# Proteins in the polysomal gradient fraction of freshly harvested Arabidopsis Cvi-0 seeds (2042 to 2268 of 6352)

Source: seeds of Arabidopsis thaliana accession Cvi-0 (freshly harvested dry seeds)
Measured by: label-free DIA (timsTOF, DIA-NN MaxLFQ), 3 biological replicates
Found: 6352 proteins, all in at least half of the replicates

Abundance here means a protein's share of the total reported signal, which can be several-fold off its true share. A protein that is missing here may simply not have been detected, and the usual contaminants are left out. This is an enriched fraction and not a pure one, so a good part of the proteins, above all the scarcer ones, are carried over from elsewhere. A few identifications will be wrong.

Gene	Protein	Share (ppm)	Known location
ARP4	Actin-related protein 4	54	nucleus and cytoplasm
At1g44820	At1g44820	54	
PAE12	Pectin acetylesterase 12	54	secreted and cell wall
ACBP1	Acyl-CoA-binding domain-containing protein 1	54	cell membrane and secreted
SEH	soluble epoxide hydrolase	54	
IDH1	Isocitrate dehydrogenase [NAD] regulatory subunit 1, mitochondrial	54	mitochondrion
HSP22.0	22.0 kDa heat shock protein	54	endoplasmic reticulum
RANBP1C	Ran-binding protein 1 homolog c	54	nucleus and nuclear pore complex
At3g15710	signal peptidase I	54	
At1g79990	Coatomer subunit beta'-1	54	cytoplasm and Golgi
SKP1A/SKP1B	SKP1-like protein 1A	54	nucleus and cytoplasm
F16G20.170:F16G20.180	PLAC8 family protein	54	
ATJ3	Chaperone protein dnaJ 3	54	membrane
PRA1B2	PRA1 family protein B2	54	endosome membrane
NIC2	Nicotinamidase 2	54	
QRT3	Polygalacturonase QRT3	54	secreted and cell wall
SPS3	Probable sucrose-phosphate synthase 3	53	
FTSHI5	Probable inactive ATP-dependent zinc metalloprotease FTSHI 5, chloroplastic	53	plastid and chloroplast
At5g36230	ARM repeat superfamily protein	53	
At4g38670	Pathogenesis-related thaumatin superfamily protein	53	
NRPB10	DNA-directed RNA polymerases II, IV and V subunit 10	53	nucleus
GDPDL3	Glycerophosphodiester phosphodiesterase GDPDL3	53	cell membrane
PIP2-1	Aquaporin PIP2-1	53	cell membrane
PSBO2	Oxygen-evolving enhancer protein 1-2, chloroplastic	53	plastid and chloroplast
AIG2B	Protein AIG2 B	53	
PAB4	Polyadenylate-binding protein 4	53	cytoplasm and nucleus
PPRD2	Polyprenal reductase 2	53	endoplasmic reticulum
CYP71B28	Cytochrome P450 71B28	53	membrane
EMB1027	Arginine--tRNA ligase, chloroplastic/mitochondrial	53	plastid and chloroplast
At5g58410	E3 ubiquitin-protein ligase listerin	53	cytoplasm and cytosol
At3g11320	Probable sugar phosphate/phosphate translocator At3g11320	53	membrane
At4g27120	DDRGK domain-containing protein 1	53	endoplasmic reticulum
NDA2	Internal alternative NAD(P)H-ubiquinone oxidoreductase A2, mitochondrial	53	mitochondrion and peroxisome
TMN9	Transmembrane 9 superfamily member 9	53	endosome membrane and Golgi
EIF4B2	Eukaryotic translation initiation factor 4B2	53	nucleus
MUSE7	28 kDa heat/acid-stable phosphoprotein-like protein	53	
SCC3	Sister-chromatid cohesion protein 3	53	nucleus and chromosome
At1g09870	Multiple inositol polyphosphate phosphatase 1	53	
BETAA-AD	Beta-adaptin-like protein A	53	Golgi and cytoplasmic vesicle
ERDJ2A	DnaJ protein ERDJ2A	53	endoplasmic reticulum
COAE	Dephospho-CoA kinase	52	peroxisome
PRP19B	Pre-mRNA-processing factor 19 homolog 2	52	nucleus
NODGS	Nodulin/glutamine synthase-like protein	52	
BXL7	Probable beta-D-xylosidase 7	52	secreted and extracellular space
MUA22.12	Major facilitator superfamily protein	52	
ABCF3	ABC transporter F family member 3	52	
CALS12	Callose synthase 12	52	cell membrane
At5g59870	Probable histone H2A.7	52	nucleus and chromosome
RBX1A	RING-box protein 1a	52	cytoplasm and nucleus
UGT76E12	Flavonol 3-O-glucosyltransferase UGT76E12	52	
RTNLB3	Reticulon-like protein B3	52	endoplasmic reticulum and vacuole
ACBP2	Acyl-CoA-binding domain-containing protein 2	52	cell membrane and endoplasmic reticulum
FIP1	GEM-like protein 1	52	
IQD31	Protein IQ-DOMAIN 31	52	nucleus and cytoplasm
PIRL8	Plant intracellular Ras-group-related LRR protein 8	52	
APL2	Glucose-1-phosphate adenylyltransferase large subunit 2, chloroplastic	52	plastid and chloroplast
VHA-d1	V-type proton ATPase subunit d1	52	vacuole
VLN2	Villin-2	52	cytoplasm and cytoskeleton
GSTU16	Glutathione S-transferase U16	52	cytoplasm and cytosol
SMT3	24-methylenesterol C-methyltransferase 3	52	membrane
At1g77670	At1g77670	52	
ACC2/ACC1	Acetyl-CoA carboxylase 2	52	cytoplasm and cytosol
GN	ARF guanine-nucleotide exchange factor GNOM	52	cytoplasm and cytosol
At1g60770	Large ribosomal subunit protein mL101 (rPPR4)	52	mitochondrion
MAP1A	Methionine aminopeptidase 1A	52	cytoplasm
At4g09670	Uncharacterized oxidoreductase At4g09670	52	
At4g04200	Signal peptidase complex subunit 2	52	
BGAL8	Beta-galactosidase 8	52	secreted and extracellular space
HXK2	Hexokinase-2	52	mitochondrion
KEA2	K(+) efflux antiporter 2, chloroplastic	52	plastid and chloroplast
PERK1	Proline-rich receptor-like protein kinase PERK1	51	cell membrane
BRR2C	DExH-box ATP-dependent RNA helicase DExH14	51	nucleus
KOR	Endoglucanase 25	51	cell membrane
SAC8	Phosphoinositide phosphatase SAC8	51	endoplasmic reticulum
RTNLB5	Reticulon-like protein B5	51	endoplasmic reticulum
TML	At5g57460	51	
DLD	D-lactate dehydrogenase [cytochrome], mitochondrial	51	mitochondrion
T2E22.4	AT3g12650/T2E22_103	51	
ABCD1	ABC transporter D family member 1	51	peroxisome and glyoxysome membrane
At4g10430	TMPIT-like protein	51	
At1g30470	SIT4 phosphatase-associated family protein	51	
CYN	Cyanate hydratase	51	
RPS1	Small ribosomal subunit protein bS1c	51	plastid and chloroplast
At1g03680	Thioredoxin M1, chloroplastic	51	plastid and chloroplast
FTIP3	FT-interacting protein 3	51	endoplasmic reticulum and cytoplasm
At1g04830	Ypt/Rab-GAP domain of gyp1p superfamily protein	51	
ATTIM21L-2	At3g56430	51	
PYRB	Aspartate carbamoyltransferase, chloroplastic	51	plastid and chloroplast
DPE2	4-alpha-glucanotransferase DPE2	51	cytoplasm and cytosol
FYPP3/FYPP1	Phytochrome-associated serine/threonine-protein phosphatase 3	51	cytoplasm
PSD	Exportin-T	51	nucleus and cytoplasm
TRS120	Trafficking protein particle complex II-specific subunit 120 homolog	51	Golgi and early endosome
CXXS1	Thioredoxin-like protein CXXS1	50	cytoplasm
TUBB5	Tubulin beta-5 chain	50	cytoplasm and cytoskeleton
At3g21400	Dynein beta chain, ciliary protein	50	
AILP1	Aluminum induced protein with YGL and LRDR motifs	50	
At2g38710	Uncharacterized protein At2g38710	50	
SDF2	Stromal cell-derived factor 2-like protein	50	endoplasmic reticulum
PDX13	Pyridoxal 5'-phosphate synthase subunit PDX1.3	50	cytoplasm and cell membrane
TL17	Thylakoid lumenal 17.4 kDa protein, chloroplastic	50	plastid and chloroplast
GLO4	Peroxisomal (S)-2-hydroxyacid oxidase GLO4	50	peroxisome
At1g11360	AT1G11360 protein	50	
MEE23	Monolignol oxidoreductase AtBBE-like 15	50	secreted and cell wall
At5g23575	AT5g08500/MAH20_6	50	
VHA-E3/VHA-E1	V-type proton ATPase subunit E3	50	vacuole
UP6	F17F16.6 protein	50	
EXPA15	Expansin-A15	50	secreted and cell wall
At2g16595	Translocon-associated protein subunit alpha	50	
CSP4	Cold shock domain-containing protein 4	50	cytoplasm and nucleus
RH38	DEAD-box ATP-dependent RNA helicase 38	50	cytoplasm and nucleus
COQ6	Ubiquinone biosynthesis monooxygenase COQ6, mitochondrial	50	
SOX	Sulfite oxidase	50	peroxisome
At1g30230	Elongation factor 1-delta 1	49	
At1g28350	Tyrosine--tRNA ligase 2, cytoplasmic	49	cytoplasm and cytosol
STY8	Serine/threonine-protein kinase STY8	49	cytoplasm and cytosol
At4g40050	Signal transducer, putative (DUF3550/UPF0682)	49	
TYRAAT2	Arogenate dehydrogenase 2, chloroplastic	49	plastid and chloroplast
NHL3	NDR1/HIN1-like protein 3	49	cell membrane
RH11	DEAD-box ATP-dependent RNA helicase 11	49	
EXO	Protein EXORDIUM	49	secreted and extracellular space
ALDH10A8	Aminoaldehyde dehydrogenase ALDH10A8, chloroplastic	49	cytoplasm and plastid
SPS1	Sucrose-phosphate synthase 1	49	
RCCR	Red chlorophyll catabolite reductase, chloroplastic	49	plastid and chloroplast
At1g63810	Nucleolar protein	49	
rps11	Small ribosomal subunit protein uS11c	49	plastid and chloroplast
At3g14220	GDSL esterase/lipase At3g14220	49	secreted
MQD22.16	MraZ	49	
RABA1D	Ras-related protein RABA1d	49	early endosome membrane and Golgi
At3g05280	Protein YIP	49	
CPK15/CPK21	Calcium-dependent protein kinase 15	49	membrane
PRP19A	Pre-mRNA-processing factor 19 homolog 1	49	nucleus
At5g08180	H/ACA ribonucleoprotein complex subunit 2-like protein	49	nucleus and nucleolus
At1g47570	At1g47570	48	
YUP8H12.12	At1g05270	48	
SSU1	3-isopropylmalate dehydratase small subunit 1	48	plastid and chloroplast
NPSN12/NPSN13	Novel plant SNARE 12	48	membrane
RFC5	Replication factor C subunit 5	48	nucleus
BOB1	Protein BOBBER 1	48	cytoplasm and cytoplasmic granule
At1g79720	At1g79720	48	
ISPD	2-C-methyl-D-erythritol 4-phosphate cytidylyltransferase, chloroplastic	48	plastid and chloroplast
RP1/RP2	Pyruvate, phosphate dikinase regulatory protein 1, chloroplastic	48	plastid and chloroplast
IDH2/IDH1	Isocitrate dehydrogenase [NAD] regulatory subunit 2, mitochondrial	48	mitochondrion
ICU11	2-oxoglutarate and iron-dependent oxygenase domain-containing protein ICU11	48	nucleus and nucleoplasm
HAG3	Elongator complex protein 3	48	nucleus and cytoplasm
RECA	DNA repair protein recA homolog 1, chloroplastic	48	plastid and chloroplast
T8M16_80	AT3g56750/T8M16_80	48	
MJK13.11	AT3g15450/MJK13_11	48	
LEA26	At2g44060	48	
At1g65270	ER membrane protein complex subunit 10	48	
psbE	Cytochrome b559 subunit alpha	48	plastid and chloroplast
FAO1	Long-chain-alcohol oxidase FAO1	48	membrane
LHCB5	Chlorophyll a-b binding protein CP26, chloroplastic	48	plastid and chloroplast
At2g37230	Large ribosomal subunit protein mL102 (rPPR5)	48	mitochondrion
RLK902	Probable inactive receptor kinase RLK902	48	cell membrane
UPL2	E3 ubiquitin-protein ligase UPL2	47	
TOR	Serine/threonine-protein kinase TOR	47	cytoplasm and nucleus
NPF8.1	Protein NRT1/ PTR FAMILY 8.1	47	cell membrane
RLK7	Receptor-like protein kinase 7	47	membrane
At2g04740	BTB/POZ domain-containing protein At2g04740	47	
PER13	Peroxidase 13	47	secreted
F19K23.16	At1g62225	47	
CSI1	Protein CELLULOSE SYNTHASE INTERACTIVE 1	47	cell membrane and Golgi
SNX1	Sorting nexin 1	47	cytoplasm and endosome membrane
At4g39680	SAP domain-containing protein	47	
At4g32050	At4g32050	47	
UGT80A2	Sterol 3-beta-glucosyltransferase UGT80A2	47	
EMB2004	RNI-like superfamily protein	47	
At3g33530	Transducin family protein / WD-40 repeat family protein	47	
MSL1	Mechanosensitive ion channel protein 1, mitochondrial	47	mitochondrion
PAE5	Pectin acetylesterase 5	47	secreted and cell wall
RGI2	LRR receptor-like serine/threonine-protein kinase RGI2	47	membrane
RPL34B	Large ribosomal subunit protein eL34y	47	
GSTF6/GSTF7	Glutathione S-transferase F6	47	cytoplasm and cytosol
CIB22	NADH dehydrogenase [ubiquinone] 1 beta subcomplex subunit 9	47	mitochondrion
NFD2	Protein NUCLEAR FUSION DEFECTIVE 2	47	
SEI1	Seipin-1	47	endoplasmic reticulum
TIM22-2	Chloroplastic import inner membrane translocase subunit TIM22-2	47	plastid and chloroplast
SAC1	Phosphatidylinositol-3-phosphatase SAC1	47	vacuole and Golgi
ZFWD2	Zinc finger CCCH domain-containing protein 63	47	
KTI12	Protein KTI12 homolog	47	cytoplasm and nucleus
At1g70730	Probable phosphoglucomutase, cytoplasmic 2	47	cytoplasm
FMT	Clustered mitochondria protein	47	cytoplasm
IAR4	Pyruvate dehydrogenase E1 component subunit alpha-2, mitochondrial	46	mitochondrion
S-ACP-DES6	Stearoyl-[acyl-carrier-protein] 9-desaturase 6, chloroplastic	46	plastid and chloroplast
SPMS	Spermine synthase	46	
At2g20010	Gls protein (DUF810)	46	
GDPD5	Glycerophosphodiester phosphodiesterase GDPD5	46	secreted and cell wall
CLC2	Clathrin light chain 2	46	cell membrane and cytoplasmic vesicle membrane
SEC24C	Protein transport protein SEC24 C	46	cytoplasmic vesicle and copii-coated vesicle membrane
SYP21	Syntaxin-21	46	prevacuolar compartment membrane
ALIS3	ALA-interacting subunit 3	46	Golgi and prevacuolar compartment membrane
ATL6	E3 ubiquitin-protein ligase ATL6	46	membrane
At2g43780	Cytochrome oxidase assembly protein	46	
OSCA2.5	Hyperosmolality-gated Ca2+ permeable channel 2.5	46	membrane
HEN2	DExH-box ATP-dependent RNA helicase DExH10	46	nucleus and nucleoplasm
At2g32520	Alpha/beta-Hydrolases superfamily protein	46	
KDSB	3-deoxy-manno-octulosonate cytidylyltransferase, mitochondrial	46	mitochondrion
CLPD	Chaperone protein ClpD, chloroplastic	46	plastid and chloroplast
DAP1	AT5g60160/f15l12_20	46	
FUT1	Galactoside 2-alpha-L-fucosyltransferase	46	Golgi
At1g14210	Ribonuclease T2 family protein	46	
MVD1	Diphosphomevalonate decarboxylase MVD1, peroxisomal	46	peroxisome
LACS7	Long chain acyl-CoA synthetase 7, peroxisomal	46	peroxisome
PMP22	Peroxisomal membrane protein PMP22	46	peroxisome
ABCB29	ABC transporter B family member 29, chloroplastic	46	plastid and chloroplast
HDA2	Histone deacetylase 2	46	nucleus
CYP71B7/CYP71B28	Cytochrome P450 71B7	46	membrane
At3g19240	Dem protein	45	
ZTP29	Zinc transporter ZTP29	45	endoplasmic reticulum
TRAPPC6	Transport protein particle (TRAPP) component	45	
At3g06530	Uncharacterized protein At3g06530	45	nucleus and nucleolus
At4g03020	LEC14B homolog	45	
MNS1	Mannosyl-oligosaccharide 1,2-alpha-mannosidase MNS1	45	Golgi
YSL7	Probable metal-nicotianamine transporter YSL7	45	membrane
COQ3	Ubiquinone biosynthesis O-methyltransferase, mitochondrial	45	mitochondrion
LPP3	Putative lipid phosphate phosphatase 3, chloroplastic	45	plastid and chloroplast
SKS17	AT5g66920/MUD21_18	45	
NUP205	Nuclear pore complex protein NUP205	45	nucleus and nuclear pore complex
PWP2	Periodic tryptophan protein 2	45	nucleus and nucleolus
At2g44770	ELMO/CED-12 family protein	45	
GCS1	Mannosyl-oligosaccharide glucosidase GCS1	45	endoplasmic reticulum
At4g26550	Vesicle transport protein	45	
RLP29	Receptor like protein 29	45	cell membrane
CLPR2	ATP-dependent Clp protease proteolytic subunit-related protein 2, chloroplastic	45	plastid and chloroplast
At1g67300	Probable plastidic glucose transporter 2	45	plastid and chloroplast
psbB	Photosystem II CP47 reaction center protein	45	plastid and chloroplast
GINT1	Glucosamine inositolphosphorylceramide transferase 1	45	membrane